Title: Lipids in follicular fluid from the dominant ovarian follicle of cattle (Bos taurus)

Cows underwent a hormonal protocol that controlled follicle growth, giving larger or smaller preovulatory follicles and corpora lutea and so higher or lower circulating progesterone in early diestrus. Fluid from the dominant ovarian follicle was aspirated after slaughter and its lipids were profiled by reversed-phase liquid chromatography with positive-mode electrospray mass spectrometry. Follicular fluid is largely a filtrate of blood plasma, and its main lipoprotein is HDL.

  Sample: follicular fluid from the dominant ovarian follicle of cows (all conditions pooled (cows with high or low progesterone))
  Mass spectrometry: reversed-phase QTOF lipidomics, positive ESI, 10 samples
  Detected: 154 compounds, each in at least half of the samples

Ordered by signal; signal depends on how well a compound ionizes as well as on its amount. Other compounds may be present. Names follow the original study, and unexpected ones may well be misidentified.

  PC 36:1
  PC 36:2
  SM 34:1;O2
  PC 34:2
  PC 36:3
  PC 32:3
  LPC 18:0
  LPC 18:1
  PC 38:3
  PC 35:1
  PC 36:4
  SM 36:1;O2
  CE 18:3
  PC 34:3
  CE 18:2
  LPC 16:0
  PC O-34:2
  PC P-34:2 or PC O-34:3
  PC 40:5
  SM 34:2;O2
  PC 38:5
  SM 41:1;O2
  PE 34:3
  SM 33:1;O2
  PC 33:1
  SM 42:1;O2
  SM 42:2;O2
  SM 32:1;O2
  PC 35:2
  SM 40:1;O2
  PC 32:1
  PC 38:4
  SM 36:3;O2
  PC 32:0
  PC P-34:0 or PC O-34:1
  PC 36:5
  LPC 18:2
  PC P-36:3 or PC O-36:4
  PC 34:0
  PE O-38:5
  PC 40:4
  PC P-38:3 or PC O-38:4
  TG 52:0
  SM 39:1;O2
  SM 42:3;O2
  CE 18:1
  CE 20:4
  PC 35:3
  CE 20:5
  SM 38:1;O2
  PC 40:6
  PC P-36:4 or PC O-36:5
  SM 41:2;O2
  TG 52:2
  PC 30:0
  TG 52:1
  PC P-36:1 or PC O-36:2
  PC 33:2
  PC 33:0
  PC 37:2
  PC 31:0
  PC O-32:1
  SM 43:1;O2
  TG 54:1
  SM 40:2;O2
  TG 50:1
  PC 37:4
  PC O-36:3
  PC 38:6
  PC P-38:4 or PC O-38:5
  TG 52:3
  PC 37:3
  CE 16:1
  LPC 18:3
  PC 42:6
  TG 50:0
  TG 54:3
  TG 54:2
  CE 20:3
  TG 54:4
  PC P-40:4 or PC O-40:5
  TG 50:2
  LPC P-16:0 or LPC O-16:1
  LPC 20:3
  PC 32:2
  LPC 17:1
  SM 43:2;O2
  LPC 16:1
  SM 32:0;O2
  PC O-34:0
  TG 48:0
  PC 38:7
  LPC 15:0
  PC O-32:0
  PC 42:7
  PC P-40:3 or PC O-40:4
  TG 52:4
  LPC 22:5
  TG 49:0
  PC 34:4
  CE 22:6
  TG 51:1
  LacCer 18:1;O2/16:0
  TG 56:2
  TG 48:1
  TG 54:5
  TG 50:3
  TG 56:6
  TG 51:2
  TG 53:2
  TG 58:2
  PC O-40:6 or PC P-40:5
  TG 53:1
  TG 58:1
  PE O-40:6 or PC O-40:7
  TG 49:1
  SM 44:2;O2
  SM 32:2;O2
  TG 58:6
  LPC 14:0
  SM 30:1;O2
  TG 56:5
  Cer 42:2;O2
  TG 60:2
  TG 48:2
  PC 28:0
  LPC O-16:0
  TG 53:3
  LPC P-18:0 or LPC O-18:1
  PC P-42:5 or PC O-42:6
  PC O-40:6 or PC O-40:7
  PC O-40:8
  TG 56:3
  LPC 22:4
  TG 46:0
  LPC 20:2
  LPC 22:6
  TG 58:3
  TG 46:1
  TG 56:4
  TG 52:5
  PE P-36:4 or PE O-36:5
  TG 49:2
  TG 51:3
  PE P-38:4 or PE O-38:5
  PC 40:8
  PC P-42:4 or PC O-42:5
  Cer 42:1;O2
  TG 50:4
  TG 56:7
  TG 53:4
  TG 55:3
  TG 54:6
  Cer 40:1;O2

Phosphatidylcholines lead the list, mainly 34- and 36-carbon species such as PC 36:1 and PC 36:2, followed by sphingomyelins and lysophosphatidylcholines. This is the phospholipid make-up expected of lipoprotein particles. Positive-mode electrospray detects choline-containing lipids especially readily, so cholesteryl esters and triglycerides may rank lower here than their true amounts would suggest.